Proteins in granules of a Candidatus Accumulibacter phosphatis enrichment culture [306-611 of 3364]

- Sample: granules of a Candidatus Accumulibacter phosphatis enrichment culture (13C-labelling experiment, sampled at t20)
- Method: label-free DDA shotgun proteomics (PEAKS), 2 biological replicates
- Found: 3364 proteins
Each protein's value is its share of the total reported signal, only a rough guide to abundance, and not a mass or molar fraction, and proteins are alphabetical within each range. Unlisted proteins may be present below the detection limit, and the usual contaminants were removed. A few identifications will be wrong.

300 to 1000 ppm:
hypothetical protein (EANHIALB_00002); hypothetical protein (EANHIALB_00339); 4-alpha-glucanotransferase (EANHIALB_00343); Glutamate/aspartate import solute-binding protein (EANHIALB_00348); hypothetical protein (EANHIALB_00350); Polyphosphate:ADP phosphotransferase 3 (EANHIALB_00352); Multidrug export protein AcrE (EANHIALB_00355); hypothetical protein (EANHIALB_00375); Putrescine-binding periplasmic protein (EANHIALB_00427); Nucleoside diphosphate kinase (EANHIALB_00449); Outer membrane protein assembly factor BamB (EANHIALB_00456); Beta-ketothiolase BktB (EANHIALB_00899); Acrylyl-CoA reductase AcuI (EANHIALB_01039); Arabinose 5-phosphate isomerase KdsD (EANHIALB_01077); Acetolactate synthase isozyme 1 large subunit (EANHIALB_01079); Cation/acetate symporter ActP (EANHIALB_01102); Ribosome hibernation promoting factor (EANHIALB_01147); putative thiol:disulfide interchange protein DsbC (EANHIALB_01153); hypothetical protein (EANHIALB_01185); hypothetical protein (EANHIALB_01196); Intermembrane phospholipid transport system lipoprotein MlaA (EANHIALB_01219); putative butyrate:acetyl-CoA coenzyme A-transferase (EANHIALB_01236); hypothetical protein (EANHIALB_01925); ATP synthase gamma chain (EANHIALB_01949); Adenosylhomocysteinase (EANHIALB_02011); Tol-Pal system protein TolB (EANHIALB_02048); Adenylate kinase (EANHIALB_02078); Acyl-CoA dehydrogenase (EANHIALB_02101).
hypothetical protein (EANHIALB_02136); hypothetical protein (EANHIALB_02163); hypothetical protein (EANHIALB_02174); Malyl-CoA/beta-methylmalyl-CoA/citramalyl-CoA lyase (EANHIALB_02177); Pyruvate synthase subunit PorB (EANHIALB_02181); Cbb3-type cytochrome c oxidase subunit CcoP (EANHIALB_02200); hypothetical protein (EANHIALB_02202); L-methionine gamma-lyase (EANHIALB_02330); hypothetical protein (EANHIALB_02406); Cobalt-zinc-cadmium resistance protein CzcA (EANHIALB_02408); Cobalt-zinc-cadmium resistance protein CzcC (EANHIALB_02410); Aspartate ammonia-lyase (EANHIALB_02544); Peroxiredoxin (EANHIALB_02551); Hydroperoxy fatty acid reductase gpx1 (EANHIALB_02560); Glycine dehydrogenase (decarboxylating) (EANHIALB_02562); Aminomethyltransferase (EANHIALB_02564); 30S ribosomal protein S15 (EANHIALB_02586); hypothetical protein (EANHIALB_02591); 50S ribosomal protein L31 (EANHIALB_02604); Bifunctional purine biosynthesis protein PurH (EANHIALB_02650); Phosphoribosylamine--glycine ligase (EANHIALB_02651); hypothetical protein (EANHIALB_02654); Glutaredoxin 4 (EANHIALB_02663); Tryptophan synthase beta chain (EANHIALB_02688); hypothetical protein (EANHIALB_02708); 50S ribosomal protein L20 (EANHIALB_02805); Acetylornithine aminotransferase (EANHIALB_02911); Argininosuccinate synthase (EANHIALB_02913).
hypothetical protein (EANHIALB_02935); hypothetical protein (EANHIALB_02942); Dihydroxy-acid dehydratase (EANHIALB_02946); 30S ribosomal protein S9 (EANHIALB_03374); 50S ribosomal protein L13 (EANHIALB_03375); Acetolactate synthase isozyme 3 large subunit (EANHIALB_03435); Malate synthase A (EANHIALB_03463); 3-hydroxylaminophenol mutase (EANHIALB_04021); Poly(3-hydroxyalkanoate) polymerase subunit PhaC (EANHIALB_04052); Potassium binding protein Kbp (EANHIALB_04350); Translation initiation factor IF-2 (EANHIALB_04377); RNA-binding protein Hfq (EANHIALB_04456); hypothetical protein (EANHIALB_04466); 50S ribosomal protein L28 (EANHIALB_04537); NADH-quinone oxidoreductase subunit D (EANHIALB_04722); Cyanophycin synthetase (EANHIALB_04732); Outer membrane protein A (EANHIALB_04972); 30S ribosomal protein S10 (EANHIALB_05023); Type 3 secretion system secretin (EANHIALB_05149); Nitrogen regulatory protein P-II (EANHIALB_05289); Ammonia monooxygenase gamma subunit (EANHIALB_05387); hypothetical protein (EANHIALB_05396); Malto-oligosyltrehalose trehalohydrolase (EANHIALB_05413); Pyruvate dehydrogenase E1 component (EANHIALB_05579); S-adenosylmethionine synthase (EANHIALB_05592); DNA-directed RNA polymerase subunit alpha (EANHIALB_05770); 30S ribosomal protein S14 (EANHIALB_05782); 50S ribosomal protein L23 (EANHIALB_05793).
30S ribosomal protein S10 (EANHIALB_05796); Elongation factor G (EANHIALB_05798); DNA-directed RNA polymerase subunit beta' (EANHIALB_05801); hypothetical protein (EANHIALB_05815); D-alanyl-D-alanine carboxypeptidase DacC (EANHIALB_05935); Cation/acetate symporter ActP (EANHIALB_06148); 3-ketoacyl-CoA thiolase (EANHIALB_06228); Outer membrane protein P1 (EANHIALB_06310); hypothetical protein (EANHIALB_06311); hypothetical protein (EANHIALB_06318); Glutarate-semialdehyde dehydrogenase (EANHIALB_06354); 50S ribosomal protein L13 (EANHIALB_06371); hypothetical protein (EANHIALB_06380); Carbamoyl-phosphate synthase small chain (EANHIALB_06491); hypothetical protein (EANHIALB_06588); hypothetical protein (EANHIALB_06654); 50S ribosomal protein L28 (EANHIALB_06703); Stringent starvation protein A (EANHIALB_06710); Dihydrolipoyllysine-residue succinyltransferase component of 2-oxoglutarate dehydrogenase complex (EANHIALB_06732); Pyruvate phosphate dikinase (EANHIALB_07020); hypothetical protein (EANHIALB_07064); hypothetical protein (EANHIALB_07216); Protein GrpE (EANHIALB_07222); Chaperone protein DnaK (EANHIALB_07480); Peptidyl-prolyl cis-trans isomerase D (EANHIALB_07963); hypothetical protein (EANHIALB_08157); Electron transfer flavoprotein-ubiquinone oxidoreductase (EANHIALB_08164); 50S ribosomal protein L20 (EANHIALB_08189).
K(+)-insensitive pyrophosphate-energized proton pump (EANHIALB_08522); hypothetical protein (EANHIALB_08843); N-acetylgalactosamine-6-O-sulfatase (EANHIALB_08844); O-acetyl-L-homoserine sulfhydrylase (EANHIALB_09069); hypothetical protein (EANHIALB_09072); 50S ribosomal protein L19 (EANHIALB_09291); Polyphosphate kinase (EANHIALB_09333); Protein YrdA (EANHIALB_09512); hypothetical protein (EANHIALB_09532); hypothetical protein (EANHIALB_09550); hypothetical protein (EANHIALB_09552); Alpha-maltose-1-phosphate synthase (EANHIALB_09894); 4-hydroxy-tetrahydrodipicolinate synthase (EANHIALB_10207); Purine nucleoside phosphoramidase (EANHIALB_10382); 50S ribosomal protein L32 (EANHIALB_10543); Glutamine--tRNA ligase (EANHIALB_11392); Cobalt-precorrin-2 C(20)-methyltransferase (EANHIALB_11418); Cobalt-precorrin-5B C(1)-methyltransferase (EANHIALB_11420); 50S ribosomal protein L9 (EANHIALB_11566); hypothetical protein (EANHIALB_11698); Cytochrome c oxidase subunit 2 (EANHIALB_11702); hypothetical protein (EANHIALB_11821); hypothetical protein (EANHIALB_12016); hypothetical protein (EANHIALB_12050); hypothetical protein (EANHIALB_12442); Catalase-related peroxidase (EANHIALB_12446); hypothetical protein (EANHIALB_12551); Alpha-keto acid-binding periplasmic protein TakP (EANHIALB_13227).
Acetoacetyl-CoA reductase (EANHIALB_13557); Phosphoenolpyruvate carboxykinase (EANHIALB_13735); hypothetical protein (EANHIALB_14233); Fimbrial protein (EANHIALB_14291); hypothetical protein (EANHIALB_14318); Beta sliding clamp (EANHIALB_14918); Adenylosuccinate synthetase (EANHIALB_15107); hypothetical protein (EANHIALB_15441); Outer membrane protein assembly factor BamA (EANHIALB_15549); Chaperone protein Skp (EANHIALB_15550); 50S ribosomal protein L25 (EANHIALB_15963); Elongation factor G (EANHIALB_16338); DNA-directed RNA polymerase subunit beta' (EANHIALB_16341); 50S ribosomal protein L1 (EANHIALB_16345); hypothetical protein (EANHIALB_16360); hypothetical protein (EANHIALB_16702); 3-oxoacyl-[acyl-carrier-protein] reductase FabG (EANHIALB_16792); hypothetical protein (EANHIALB_17002); hypothetical protein (EANHIALB_17003); hypothetical protein (EANHIALB_17241); hypothetical protein (EANHIALB_18289); 30S ribosomal protein S11 (EANHIALB_18378); 30S ribosomal protein S4 (EANHIALB_18379); 30S ribosomal protein S3 (EANHIALB_18554); 30S ribosomal protein S8 (EANHIALB_18562); 50S ribosomal protein L6 (EANHIALB_18563); 30S ribosomal protein S11 (EANHIALB_18571); 30S ribosomal protein S4 (EANHIALB_18572).
Phosphomethylpyrimidine synthase (EANHIALB_18662); D-3-phosphoglycerate dehydrogenase (EANHIALB_19315); hypothetical protein (EANHIALB_19535); 10 kDa chaperonin (EANHIALB_19807); 60 kDa chaperonin (EANHIALB_19808); Cytochrome c-551 (EANHIALB_20301); L-cystine-binding protein FliY (EANHIALB_20601); hypothetical protein (EANHIALB_20838); hypothetical protein (EANHIALB_21127); putative protein (EANHIALB_21727); putative cold shock protein A (EANHIALB_22589); Protein QmcA (EANHIALB_25492); hypothetical protein (EANHIALB_26050); hypothetical protein (EANHIALB_27043); Fumarate reductase flavoprotein subunit (EANHIALB_27430); Pyruvate phosphate dikinase (EANHIALB_27837); Enolase (EANHIALB_28423); Leucine- isoleucine- valine- threonine- and alanine-binding protein (EANHIALB_28842); hypothetical protein (EANHIALB_29975); hypothetical protein (EANHIALB_30389); hypothetical protein (EANHIALB_30568); hypothetical protein (EANHIALB_30601); hypothetical protein (EANHIALB_30810); hypothetical protein (EANHIALB_30811); DNA-directed RNA polymerase subunit alpha (EANHIALB_31126); RNA-binding protein Hfq (EANHIALB_33172); hypothetical protein (EANHIALB_33819); Triosephosphate isomerase (EANHIALB_34310).
hypothetical protein (EANHIALB_34330); 2 3-bisphosphoglycerate-dependent phosphoglycerate mutase (EANHIALB_35041); hypothetical protein (EANHIALB_35234); Isocitrate lyase (EANHIALB_38311); hypothetical protein (EANHIALB_45600); hypothetical protein (EANHIALB_47425); hypothetical protein (EANHIALB_47775); Fimbrial protein (EANHIALB_52958); Enolase (EANHIALB_58881); hypothetical protein (EANHIALB_72545); hypothetical protein (EANHIALB_84389).

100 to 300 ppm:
Ferredoxin-dependent glutamate synthase 1 (EANHIALB_00066); Elongation factor P (EANHIALB_00386); hypothetical protein (EANHIALB_01104); Protein RecA (EANHIALB_01143); 30S ribosomal protein S21 (EANHIALB_01159); hypothetical protein (EANHIALB_01257); Glyceraldehyde-3-phosphate dehydrogenase (EANHIALB_01437); Fructose-bisphosphate aldolase (EANHIALB_01443); Acetyl-coenzyme A synthetase (EANHIALB_01505); Aspartate--tRNA(Asp/Asn) ligase (EANHIALB_02030); hypothetical protein (EANHIALB_02042); (2S)-methylsuccinyl-CoA dehydrogenase (EANHIALB_02173); Beta-methylmalyl-CoA dehydratase (EANHIALB_02178); putative GST-like protein YibF (EANHIALB_02191); Plastocyanin (EANHIALB_02390); Lactate utilization protein B (EANHIALB_02541); hypothetical protein (EANHIALB_02543); 50S ribosomal protein L27 (EANHIALB_02680); Chaperone protein ClpB (EANHIALB_02908); DNA-binding protein HU 1 (EANHIALB_03121); hypothetical protein (EANHIALB_04346); hypothetical protein (EANHIALB_04604); NADH-quinone oxidoreductase subunit B (EANHIALB_04724); Putative outer membrane protein (EANHIALB_04962); Elongation factor Tu (EANHIALB_05024); Elongation factor Tu (EANHIALB_05037).
NAD(P) transhydrogenase subunit beta (EANHIALB_05144); hypothetical protein (EANHIALB_05170); hypothetical protein (EANHIALB_05277); hypothetical protein (EANHIALB_05281); Glucosaminate ammonia-lyase (EANHIALB_05291); 1 4-alpha-glucan branching enzyme GlgB (EANHIALB_05409); hypothetical protein (EANHIALB_05779); 50S ribosomal protein L22 (EANHIALB_05790); C4-dicarboxylate-binding periplasmic protein DctP (EANHIALB_05867); Cell shape-determining protein MreB (EANHIALB_05928); Isocitrate dehydrogenase (EANHIALB_05955); Carbamoyl-phosphate synthase large chain (EANHIALB_06490); hypothetical protein (EANHIALB_06586); hypothetical protein (EANHIALB_06726); 30S ribosomal protein S21 (EANHIALB_06761); Putative mycofactocin radical SAM maturase MftC (EANHIALB_06833); Thiol:disulfide interchange protein DsbA (EANHIALB_07612); ATP-dependent Clp protease proteolytic subunit (EANHIALB_07958); Threonine--tRNA ligase (EANHIALB_08192); putative protein (EANHIALB_08208); Histone deacetylase-like amidohydrolase (EANHIALB_08210); ATP synthase epsilon chain (EANHIALB_08274); Serine-pyruvate aminotransferase (EANHIALB_08312); 30S ribosomal protein S21 (EANHIALB_08797); Bifunctional PGK/TIM (EANHIALB_08861); Ketol-acid reductoisomerase (NADP(+)) (EANHIALB_09282).
2-isopropylmalate synthase (EANHIALB_09284); GTP cyclohydrolase FolE2 (EANHIALB_09292); hypothetical protein (EANHIALB_09549); GDP-mannose 6-dehydrogenase (EANHIALB_09855); NADPH-Fe(3+) oxidoreductase subunit beta (EANHIALB_10301); putative Fe(2+)-trafficking protein (EANHIALB_10362); Aromatic-amino-acid aminotransferase (EANHIALB_10553); Cation/acetate symporter ActP (EANHIALB_10646); Isocitrate dehydrogenase (EANHIALB_11177); Methionine synthase (EANHIALB_11389); 30S ribosomal protein S21 (EANHIALB_11726); hypothetical protein (EANHIALB_11811); hypothetical protein (EANHIALB_12047); hypothetical protein (EANHIALB_12717); hypothetical protein (EANHIALB_13847); hypothetical protein (EANHIALB_13952); Methylmalonyl-CoA mutase (EANHIALB_15043); 30S ribosomal protein S1 (EANHIALB_15099); Glutamate-1-semialdehyde 2 1-aminomutase (EANHIALB_15377); 30S ribosomal protein S2 (EANHIALB_15541); Elongation factor Ts (EANHIALB_15542); Aliphatic amidase (EANHIALB_15683); DNA-directed RNA polymerase subunit beta (EANHIALB_16342); hypothetical protein (EANHIALB_16517); hypothetical protein (EANHIALB_16524); hypothetical protein (EANHIALB_16785).
putative enoyl-CoA hydratase echA8 (EANHIALB_17420); Aconitate hydratase B (EANHIALB_17841); Cytochrome c-551 (EANHIALB_18055); 50S ribosomal protein L24 (EANHIALB_18559); Putative amino-acid ABC transporter-binding protein YhdW (EANHIALB_19214); hypothetical protein (EANHIALB_19504); hypothetical protein (EANHIALB_21794); CRISPR system Cascade subunit CasC (EANHIALB_22204); hypothetical protein (EANHIALB_22860); Succinate dehydrogenase iron-sulfur subunit (EANHIALB_24148); hypothetical protein (EANHIALB_24174); Propionyl-CoA carboxylase beta chain (EANHIALB_25979); Acetyl-/propionyl-coenzyme A carboxylase alpha chain (EANHIALB_25980); Phosphoglucomutase (EANHIALB_27808); 3-ketoacyl-CoA thiolase (EANHIALB_30268); Superoxide dismutase (EANHIALB_30527); C4-dicarboxylate-binding periplasmic protein DctP (EANHIALB_37615); Alkyl hydroperoxide reductase C (EANHIALB_39806); hypothetical protein (EANHIALB_42806); Fumarate reductase iron-sulfur subunit (EANHIALB_44729); Beta-ketothiolase BktB (EANHIALB_52002).